2-dehydro-3-deoxy-D-gluconate 5-dehydrogenase (kduD) in Bacillus subtilis

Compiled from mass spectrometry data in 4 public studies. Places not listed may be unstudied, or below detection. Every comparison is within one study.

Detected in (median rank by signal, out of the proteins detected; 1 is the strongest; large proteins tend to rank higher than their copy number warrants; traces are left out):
cultured cells; #910 of 1400 (2 studies, 680 to 1100)
pellicle biofilm; #1600 of 2500 (1 study)

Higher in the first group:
Bacillus subtilis cultures grown in LB medium at 37 °C; 60 min at 54 °C vs before heat shock, ymcA deletion: 3.8× (n=3)
pellicle biofilm of Bacillus subtilis NCIB 3610; 20 h vs 8 h of biofilm growth: 5.6× (n=3)
pellicle biofilm of Bacillus subtilis NCIB 3610; 32 h vs 8 h of biofilm growth: 6.9× (n=3)